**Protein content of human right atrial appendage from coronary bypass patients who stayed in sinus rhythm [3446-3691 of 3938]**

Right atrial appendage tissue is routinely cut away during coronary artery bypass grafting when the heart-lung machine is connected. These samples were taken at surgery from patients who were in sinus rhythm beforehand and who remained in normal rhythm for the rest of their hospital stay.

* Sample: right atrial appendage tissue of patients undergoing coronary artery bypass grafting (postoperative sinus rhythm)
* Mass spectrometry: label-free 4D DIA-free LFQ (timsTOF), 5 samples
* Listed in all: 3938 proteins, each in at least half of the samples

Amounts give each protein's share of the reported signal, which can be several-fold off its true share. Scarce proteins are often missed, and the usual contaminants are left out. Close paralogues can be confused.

* FLAD1 (FAD synthase): 11 ppm, seen in 4 of 5
* TUBGCP2 (Gamma-tubulin complex component 2): 11 ppm
* PLTP (Phospholipid transfer protein): 11 ppm, seen in 4 of 5
* ADAMTSL4 (ADAMTS-like protein 4): 11 ppm
* MUL1 (Mitochondrial ubiquitin ligase activator of NFKB 1): 11 ppm, seen in 3 of 5
* PPP2R5C (Serine/threonine-protein phosphatase 2A 56 kDa regulatory subunit gamma isoform): 11 ppm
* USP39 (Ubiquitin carboxyl-terminal hydrolase 39): 11 ppm
* FOCAD (Focadhesin): 11 ppm
* GIPC1 (PDZ domain-containing protein GIPC1): 11 ppm, seen in 4 of 5
* TRMT61B (tRNA (adenine(58)-N(1))-methyltransferase, mitochondrial): 11 ppm, seen in 4 of 5
* UBE2Z (Ubiquitin-conjugating enzyme E2 Z): 11 ppm, seen in 4 of 5
* SLC44A1 (Choline transporter-like protein 1): 11 ppm, seen in 4 of 5
* SERPINA10 (Protein Z-dependent protease inhibitor): 11 ppm, seen in 3 of 5
* CGNL1 (Cingulin-like protein 1): 11 ppm
* ARFIP1 (Arfaptin-1): 11 ppm
* FCHO2 (F-BAR domain only protein 2): 11 ppm, seen in 4 of 5
* POMGNT2 (Protein O-linked-mannose beta-1,4-N-acetylglucosaminyltransferase 2): 11 ppm
* TEFM (Transcription elongation factor, mitochondrial): 11 ppm
* SPART (Spartin): 11 ppm
* PRPF6 (Pre-mRNA-processing factor 6): 11 ppm
* ARL2BP (ADP-ribosylation factor-like protein 2-binding protein): 10 ppm, seen in 4 of 5
* RRM2B (Ribonucleoside-diphosphate reductase subunit M2 B): 10 ppm, seen in 3 of 5
* ELMO1 (Engulfment and cell motility protein 1): 10 ppm
* FETUB (Fetuin-B): 10 ppm
* SCRN3 (Secernin-3): 10 ppm
* ARMCX3 (Armadillo repeat-containing X-linked protein 3): 10 ppm
* MAN2B2 (Epididymis-specific alpha-mannosidase): 10 ppm
* SSH3 (Protein phosphatase Slingshot homolog 3): 10 ppm
* GOLGA2 (Golgin subfamily A member 2): 10 ppm
* TRIM63 (E3 ubiquitin-protein ligase TRIM63): 10 ppm, seen in 4 of 5
* ARAF (Serine/threonine-protein kinase A-Raf): 10 ppm
* U2SURP (U2 snRNP-associated SURP motif-containing protein): 10 ppm
* TCERG1 (Transcription elongation regulator 1): 10 ppm
* RINT1 (RAD50-interacting protein 1): 10 ppm
* RNF7 (RING-box protein 2): 10 ppm, seen in 3 of 5
* SAE1 (SUMO-activating enzyme subunit 1): 10 ppm, seen in 4 of 5
* TBC1D15 (TBC1 domain family member 15): 10 ppm, seen in 4 of 5
* LHPP (Phospholysine phosphohistidine inorganic pyrophosphate phosphatase): 10 ppm
* PPM1B (Protein phosphatase 1B): 10 ppm
* TXNDC9 (Thioredoxin domain-containing protein 9): 10 ppm
* TOR1A (Torsin-1A): 10 ppm, seen in 4 of 5
* GDE1 (Glycerophosphodiester phosphodiesterase 1): 10 ppm, seen in 3 of 5
* SMARCA5 (SWI/SNF-related matrix-associated actin-dependent regulator of chromatin subfamily A member 5): 10 ppm, seen in 4 of 5
* CDH19 (Cadherin-19): 10 ppm
* HTRA3 (Serine protease HTRA3): 10 ppm
* ACOT11 (Acyl-coenzyme A thioesterase 11): 10 ppm, seen in 4 of 5
* CCNY (Cyclin-Y): 10 ppm, seen in 4 of 5
* GUK1 (Guanylate kinase): 10 ppm
* PVR (Poliovirus receptor): 10 ppm
* VPS51 (Vacuolar protein sorting-associated protein 51 homolog): 10 ppm
* NUP107 (Nuclear pore complex protein Nup107): 10 ppm
* KCNK1 (Potassium channel subfamily K member 1): 10 ppm, seen in 3 of 5
* AGO1 (Protein argonaute-1): 10 ppm
* ARMC8 (Armadillo repeat-containing protein 8): 10 ppm, seen in 4 of 5
* UPF2 (Regulator of nonsense transcripts 2): 10 ppm, seen in 3 of 5
* EPS8 (Epidermal growth factor receptor kinase substrate 8): 10 ppm, seen in 3 of 5
* FCN3 (Ficolin-3): 10 ppm, seen in 4 of 5
* COG1 (Conserved oligomeric Golgi complex subunit 1): 9.9 ppm, seen in 4 of 5
* ATP2C1 (Calcium-transporting ATPase type 2C member 1): 9.9 ppm, seen in 4 of 5
* AKAP8L (A-kinase anchor protein 8-like): 9.9 ppm
* SMARCD3/SMARCD1 (SWI/SNF-related matrix-associated actin-dependent regulator of chromatin subfamily D member 3): 9.9 ppm, seen in 4 of 5
* CCZ1/CCZ1B (Vacuolar fusion protein CCZ1 homolog): 9.9 ppm, seen in 3 of 5
* FMR1 (Fragile X messenger ribonucleoprotein 1): 9.9 ppm, seen in 3 of 5
* VPS50 (Syndetin): 9.9 ppm
* WLS (Protein wntless homolog): 9.9 ppm, seen in 3 of 5
* ADAMTS1 (A disintegrin and metalloproteinase with thrombospondin motifs 1): 9.9 ppm, seen in 4 of 5
* SEPHS1 (Selenide, water dikinase 1): 9.8 ppm, seen in 4 of 5
* MIA2 (Melanoma inhibitory activity protein 2): 9.8 ppm
* ATP11A (Phospholipid-transporting ATPase IH): 9.8 ppm
* PCM1 (Pericentriolar material 1 protein): 9.8 ppm
* PKN2 (Serine/threonine-protein kinase N2): 9.8 ppm
* SELENOT (Thioredoxin reductase-like selenoprotein T): 9.8 ppm
* MRPL10 (Large ribosomal subunit protein uL10m): 9.8 ppm, seen in 4 of 5
* STX2 (Syntaxin-2): 9.7 ppm
* COG2 (Conserved oligomeric Golgi complex subunit 2): 9.7 ppm, seen in 4 of 5
* MALSU1 (Mitochondrial assembly of ribosomal large subunit protein 1): 9.7 ppm, seen in 4 of 5
* LRRC57 (Leucine-rich repeat-containing protein 57): 9.7 ppm, seen in 3 of 5
* MCAT (Malonyl-CoA-acyl carrier protein transacylase, mitochondrial): 9.7 ppm
* FCSK (L-fucose kinase): 9.7 ppm, seen in 4 of 5
* FAM185A (Protein FAM185A): 9.7 ppm
* PPP1R21 (Protein phosphatase 1 regulatory subunit 21): 9.7 ppm
* PTX3 (Pentraxin-related protein PTX3): 9.7 ppm, seen in 4 of 5
* PRKAB1 (5'-AMP-activated protein kinase subunit beta-1): 9.7 ppm
* PPP2R5E (Serine/threonine-protein phosphatase 2A 56 kDa regulatory subunit epsilon isoform): 9.7 ppm, seen in 3 of 5
* TRNT1 (CCA tRNA nucleotidyltransferase 1, mitochondrial): 9.7 ppm
* AKT2 (RAC-beta serine/threonine-protein kinase): 9.6 ppm
* CCAR1 (Cell division cycle and apoptosis regulator protein 1): 9.6 ppm
* PIP4P1 (Type 1 phosphatidylinositol 4,5-bisphosphate 4-phosphatase): 9.6 ppm, seen in 4 of 5
* DHODH (Dihydroorotate dehydrogenase (quinone), mitochondrial): 9.6 ppm
* ATG5 (Autophagy protein 5): 9.6 ppm, seen in 4 of 5
* C19orf25 (UPF0449 protein C19orf25): 9.6 ppm, seen in 3 of 5
* SMAD4 (Mothers against decapentaplegic homolog 4): 9.6 ppm
* NUDT6 (Nucleoside diphosphate-linked moiety X motif 6): 9.5 ppm, seen in 4 of 5
* PROB1 (Proline-rich basic protein 1): 9.5 ppm, seen in 4 of 5
* ABTB2 (Ankyrin repeat and BTB/POZ domain-containing protein 2): 9.5 ppm, seen in 4 of 5
* NFIB (Nuclear factor 1 B-type): 9.5 ppm, seen in 3 of 5
* SPG21 (Maspardin): 9.5 ppm, seen in 4 of 5
* EIF4E3 (Eukaryotic translation initiation factor 4E type 3): 9.5 ppm, seen in 4 of 5
* VPS11 (Vacuolar protein sorting-associated protein 11 homolog): 9.5 ppm
* SRXN1 (Sulfiredoxin-1): 9.5 ppm
* HLA-DQA1 (HLA class II histocompatibility antigen, DQ alpha 1 chain): 9.5 ppm, seen in 3 of 5
* NUP85 (Nuclear pore complex protein Nup85): 9.4 ppm
* NCK1 (SH2/SH3 adapter protein NCK1): 9.4 ppm
* LRRC10 (Leucine-rich repeat-containing protein 10): 9.4 ppm
* ARHGAP5 (Rho GTPase-activating protein 5): 9.4 ppm, seen in 4 of 5
* SGSM1 (Small G protein signaling modulator 1): 9.3 ppm, seen in 4 of 5
* IST1 (IST1 homolog): 9.3 ppm, seen in 3 of 5
* PIP4P2 (Type 2 phosphatidylinositol 4,5-bisphosphate 4-phosphatase): 9.3 ppm, seen in 3 of 5
* STAG1 (Cohesin subunit SA-1): 9.3 ppm
* CDKN2AIP (CDKN2A-interacting protein): 9.2 ppm, seen in 3 of 5
* KIFBP (KIF-binding protein): 9.2 ppm
* ABCF3 (ATP-binding cassette sub-family F member 3): 9.2 ppm
* PNN (Pinin): 9.2 ppm
* ZER1 (Protein zer-1 homolog): 9.2 ppm
* CA4 (Carbonic anhydrase 4): 9.2 ppm
* ABI1 (Abl interactor 1): 9.2 ppm, seen in 3 of 5
* PIK3R1 (Phosphatidylinositol 3-kinase regulatory subunit alpha): 9.1 ppm
* ITIH5 (Inter-alpha-trypsin inhibitor heavy chain H5): 9.1 ppm
* PTPRM (Receptor-type tyrosine-protein phosphatase mu): 9.1 ppm, seen in 4 of 5
* CPNE2 (Copine-2): 9.1 ppm
* CRTAC1 (Cartilage acidic protein 1): 9 ppm, seen in 4 of 5
* AMPD2 (AMP deaminase 2): 9 ppm, seen in 4 of 5
* RELCH (RAB11-binding protein RELCH): 9 ppm
* CYP27A1 (Sterol 26-hydroxylase, mitochondrial): 9 ppm
* CMC4 (Cx9C motif-containing protein 4): 9 ppm
* NBAS (NBAS subunit of NRZ tethering complex): 9 ppm
* SMYD2 (N-lysine methyltransferase SMYD2): 9 ppm, seen in 4 of 5
* ALG5 (Dolichyl-phosphate beta-glucosyltransferase): 9 ppm, seen in 4 of 5
* RBM4/RBM4B (RNA-binding protein 4): 9 ppm
* PAXX (Protein PAXX): 9 ppm, seen in 4 of 5
* KDM1A (Lysine-specific histone demethylase 1A): 8.9 ppm
* GOLGA3 (Golgin subfamily A member 3): 8.9 ppm
* GADD45GIP1 (Large ribosomal subunit protein mL64): 8.9 ppm
* MEAK7 (MTOR-associated protein MEAK7): 8.9 ppm
* LRRC20 (Leucine-rich repeat-containing protein 20): 8.9 ppm
* ACOT7 (Cytosolic acyl coenzyme A thioester hydrolase): 8.9 ppm, seen in 3 of 5
* F7 (Coagulation factor VII): 8.8 ppm
* PLA2G4C (Cytosolic phospholipase A2 gamma): 8.8 ppm, seen in 3 of 5
* APIP (Methylthioribulose-1-phosphate dehydratase): 8.8 ppm, seen in 4 of 5
* AASDHPPT (L-aminoadipate-semialdehyde dehydrogenase-phosphopantetheinyl transferase): 8.8 ppm, seen in 3 of 5
* ITGB4 (Integrin beta-4): 8.7 ppm
* LSM3 (U6 snRNA-associated Sm-like protein LSm3): 8.7 ppm, seen in 4 of 5
* SAA1/SAA2 (Serum amyloid A-1 protein): 8.7 ppm, seen in 3 of 5
* MRPS26 (Small ribosomal subunit protein mS26): 8.7 ppm, seen in 3 of 5
* PI4K2A (Phosphatidylinositol 4-kinase type 2-alpha): 8.7 ppm, seen in 4 of 5
* CORO2B (Coronin-2B): 8.7 ppm
* ACOX2 (Peroxisomal acyl-coenzyme A oxidase 2): 8.7 ppm
* EDC4 (Enhancer of mRNA-decapping protein 4): 8.7 ppm, seen in 4 of 5
* CHMP3 (Charged multivesicular body protein 3): 8.6 ppm, seen in 3 of 5
* DR1 (Protein Dr1): 8.6 ppm, seen in 3 of 5
* GFUS (GDP-L-fucose synthase): 8.6 ppm, seen in 4 of 5
* SCYL2 (SCY1-like protein 2): 8.6 ppm, seen in 4 of 5
* TRIM32 (E3 ubiquitin-protein ligase TRIM32): 8.5 ppm, seen in 4 of 5
* F3 (Tissue factor): 8.5 ppm, seen in 3 of 5
* MLF2 (Myeloid leukemia factor 2): 8.5 ppm
* MLST8 (Target of rapamycin complex subunit LST8): 8.5 ppm, seen in 4 of 5
* SCLY (Selenocysteine lyase): 8.5 ppm, seen in 4 of 5
* CALB2 (Calretinin): 8.5 ppm, seen in 4 of 5
* MRPL3 (Large ribosomal subunit protein uL3m): 8.5 ppm, seen in 4 of 5
* RING1 (E3 ubiquitin-protein ligase RING1): 8.5 ppm, seen in 4 of 5
* ART4 (Ecto-ADP-ribosyltransferase 4): 8.5 ppm, seen in 4 of 5
* ACSF3 (Malonate--CoA ligase ACSF3, mitochondrial): 8.5 ppm
* LZTFL1 (Leucine zipper transcription factor-like protein 1): 8.5 ppm, seen in 4 of 5
* PLBD1 (Phospholipase B-like 1): 8.4 ppm
* CHL1 (Neural cell adhesion molecule L1-like protein): 8.4 ppm, seen in 4 of 5
* PC (Pyruvate carboxylase, mitochondrial): 8.4 ppm
* CSRP2 (Cysteine and glycine-rich protein 2): 8.4 ppm
* ABCD2 (ATP-binding cassette sub-family D member 2): 8.3 ppm
* SRRM1 (Serine/arginine repetitive matrix protein 1): 8.3 ppm, seen in 3 of 5
* GIGYF2 (GRB10-interacting GYF protein 2): 8.3 ppm, seen in 3 of 5
* AGA (N(4)-(beta-N-acetylglucosaminyl)-L-asparaginase): 8.3 ppm, seen in 3 of 5
* ABCF2 (ATP-binding cassette sub-family F member 2): 8.3 ppm
* GAR1 (H/ACA ribonucleoprotein complex subunit 1): 8.3 ppm, seen in 3 of 5
* MRPL17 (Large ribosomal subunit protein bL17m): 8.3 ppm, seen in 4 of 5
* RNF121 (E3 ubiquitin ligase RNF121): 8.2 ppm, seen in 3 of 5
* TOP1/TOP1MT (DNA topoisomerase 1): 8.2 ppm, seen in 4 of 5
* CLPX (ATP-dependent clpX-like chaperone, mitochondrial): 8.2 ppm, seen in 3 of 5
* NUP62 (Nuclear pore glycoprotein p62): 8.2 ppm
* HAX1 (HCLS1-associated protein X-1): 8.2 ppm, seen in 3 of 5
* TNC (Tenascin): 8.2 ppm, seen in 4 of 5
* COLEC11 (Collectin-11): 8.1 ppm, seen in 4 of 5
* CD38 (ADP-ribosyl cyclase/cyclic ADP-ribose hydrolase 1): 8.1 ppm, seen in 3 of 5
* TSC2 (Tuberin): 8.1 ppm, seen in 4 of 5
* CHMP4A (Charged multivesicular body protein 4a): 8.1 ppm, seen in 4 of 5
* GOLM2 (Protein GOLM2): 8 ppm, seen in 4 of 5
* ATG4B (Cysteine protease ATG4B): 8 ppm
* PRKN (E3 ubiquitin-protein ligase parkin): 8 ppm
* LPCAT3 (Lysophospholipid acyltransferase 5): 8 ppm, seen in 3 of 5
* NMD3 (60S ribosomal export protein NMD3): 8 ppm, seen in 4 of 5
* TRPV2 (Transient receptor potential cation channel subfamily V member 2): 8 ppm, seen in 4 of 5
* MTREX (Exosome RNA helicase MTR4): 8 ppm, seen in 3 of 5
* NOSTRIN (Nostrin): 8 ppm, seen in 4 of 5
* CLCN7 (H(+)/Cl(-) exchange transporter 7): 7.9 ppm
* RAB22A (Ras-related protein Rab-22A): 7.9 ppm
* FN3KRP (Ketosamine-3-kinase): 7.9 ppm, seen in 4 of 5
* BUD31 (Protein BUD31 homolog): 7.9 ppm, seen in 4 of 5
* QTRT1 (Queuine tRNA-ribosyltransferase catalytic subunit 1): 7.9 ppm, seen in 3 of 5
* FAM210B (Protein FAM210B, mitochondrial): 7.8 ppm
* DEGS1 (Sphingolipid delta(4)-desaturase DES1): 7.8 ppm, seen in 4 of 5
* MRPL16 (Large ribosomal subunit protein uL16m): 7.8 ppm, seen in 3 of 5
* FGF1 (Fibroblast growth factor 1): 7.8 ppm, seen in 3 of 5
* CLCN6 (H(+)/Cl(-) exchange transporter 6): 7.7 ppm, seen in 4 of 5
* ANTXR2 (Anthrax toxin receptor 2): 7.7 ppm, seen in 3 of 5
* CAMK2A (Calcium/calmodulin-dependent protein kinase type II subunit alpha): 7.7 ppm, seen in 3 of 5
* ABCA6 (ATP-binding cassette sub-family A member 6): 7.7 ppm, seen in 3 of 5
* LMOD1 (Leiomodin-1): 7.7 ppm, seen in 3 of 5
* UNC45A (Protein unc-45 homolog A): 7.7 ppm
* NUP133 (Nuclear pore complex protein Nup133): 7.7 ppm, seen in 4 of 5
* APPL2 (DCC-interacting protein 13-beta): 7.7 ppm
* ARHGAP35 (Rho GTPase-activating protein 35): 7.6 ppm, seen in 4 of 5
* WRNIP1 (ATPase WRNIP1): 7.6 ppm, seen in 3 of 5
* ACAP2 (Arf-GAP with coiled-coil, ANK repeat and PH domain-containing protein 2): 7.6 ppm
* VWA5A (von Willebrand factor A domain-containing protein 5A): 7.6 ppm, seen in 3 of 5
* NUP43 (Nucleoporin Nup43): 7.6 ppm, seen in 4 of 5
* PDCL3 (Phosducin-like protein 3): 7.6 ppm, seen in 3 of 5
* DAPK2 (Death-associated protein kinase 2): 7.5 ppm, seen in 4 of 5
* WIPI2 (WD repeat domain phosphoinositide-interacting protein 2): 7.5 ppm, seen in 3 of 5
* ENOSF1 (Mitochondrial enolase superfamily member 1): 7.5 ppm, seen in 4 of 5
* GDAP1 (Ganglioside-induced differentiation-associated protein 1): 7.5 ppm, seen in 4 of 5
* ALG1 (Chitobiosyldiphosphodolichol beta-mannosyltransferase): 7.5 ppm, seen in 4 of 5
* FDFT1 (Squalene synthase): 7.5 ppm, seen in 4 of 5
* ORM2 (Alpha-1-acid glycoprotein 2): 7.5 ppm, seen in 4 of 5
* IGKV1-16 (Immunoglobulin kappa variable 1-16): 7.5 ppm, seen in 3 of 5
* COPZ2 (Coatomer subunit zeta-2): 7.4 ppm, seen in 4 of 5
* RSL1D1 (Ribosomal L1 domain-containing protein 1): 7.4 ppm, seen in 3 of 5
* VAMP7 (Vesicle-associated membrane protein 7): 7.4 ppm, seen in 4 of 5
* NLN (Neurolysin, mitochondrial): 7.4 ppm
* ATG9A (Autophagy-related protein 9A): 7.4 ppm, seen in 4 of 5
* GIT1 (ARF GTPase-activating protein GIT1): 7.4 ppm, seen in 4 of 5
* NCAM2 (Neural cell adhesion molecule 2): 7.4 ppm, seen in 4 of 5
* BNIP1 (Vesicle transport protein SEC20): 7.4 ppm, seen in 3 of 5
* ADAM17 (Disintegrin and metalloproteinase domain-containing protein 17): 7.3 ppm, seen in 4 of 5
* NQO1 (NAD(P)H dehydrogenase [quinone] 1): 7.3 ppm, seen in 3 of 5
* LILRB5 (Leukocyte immunoglobulin-like receptor subfamily B member 5): 7.3 ppm, seen in 4 of 5
* THOC2 (THO complex subunit 2): 7.3 ppm, seen in 4 of 5
* TBC1D9B (TBC1 domain family member 9B): 7.3 ppm
* RCSD1 (CapZ-interacting protein): 7.3 ppm, seen in 4 of 5
* PLXNB1 (Plexin-B1): 7.3 ppm, seen in 4 of 5
* PGAM5 (Serine/threonine-protein phosphatase PGAM5, mitochondrial): 7.3 ppm
* TTC7B (Tetratricopeptide repeat protein 7B): 7.2 ppm
* ABLIM2 (Actin-binding LIM protein 2): 7.2 ppm, seen in 4 of 5
* PDF (Peptide deformylase, mitochondrial): 7.2 ppm, seen in 4 of 5
* PLA2G15 (Lysosomal phospholipase A and acyltransferase): 7.2 ppm, seen in 4 of 5
* TRAFD1 (TRAF-type zinc finger domain-containing protein 1): 7.2 ppm, seen in 4 of 5
* TRIM2 (Tripartite motif-containing protein 2): 7.1 ppm, seen in 4 of 5
* CELF1 (CUGBP Elav-like family member 1): 7.1 ppm, seen in 4 of 5